== C4B63_10g522 (FACT complex subunit), Trypanosoma cruzi [A0A2V2VSZ8] ==

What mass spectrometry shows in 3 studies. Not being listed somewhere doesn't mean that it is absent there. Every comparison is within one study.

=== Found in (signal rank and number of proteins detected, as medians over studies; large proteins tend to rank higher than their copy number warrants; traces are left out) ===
cultured cells (Trypanosoma cruzi with Rattus norvegicus) — no. 120 of 3100 (1 study)
cultured cells — no. 390 of 3200 (1 study)
trypomastigotes — no. 940 of 2300 (1 study)

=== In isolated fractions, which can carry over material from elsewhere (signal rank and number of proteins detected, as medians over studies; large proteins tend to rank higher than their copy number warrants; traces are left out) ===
cultured cells, soluble fraction — no. 77 of 2000 (1 study)

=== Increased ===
Trypanosoma cruzi Sylvio X10 amastigotes purified from infected H9-C2 cardiomyocyte cultures vs Trypanosoma cruzi Sylvio X10 epimastigotes from axenic culture | amastigotes vs epimastigotes | 2.3× (n=4)
Trypanosoma cruzi Sylvio X10 cell culture-derived trypomastigotes from infected H9-C2 cardiomyocyte cultures vs Trypanosoma cruzi Sylvio X10 epimastigotes from axenic culture | cell-derived trypomastigotes vs epimastigotes | 1.3× (n=4)